== Q6ZP26 (cDNA FLJ26672 fis, clone MPG03403, highly similar to Ligatin (Hepatocellular carcinoma-associated antigen 56)) in Homo sapiens ==

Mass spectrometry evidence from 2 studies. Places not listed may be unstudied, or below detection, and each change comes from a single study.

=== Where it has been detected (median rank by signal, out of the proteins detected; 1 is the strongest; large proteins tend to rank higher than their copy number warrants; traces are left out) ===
• Mast97 cells  no. 2800 of 8700 (1 study)
• KCNR cells  no. 3000 of 8700 (1 study)
• MAST109 cells  no. 3300 of 8700 (1 study)
• SEM cells  no. 3700 of 8100 (1 study)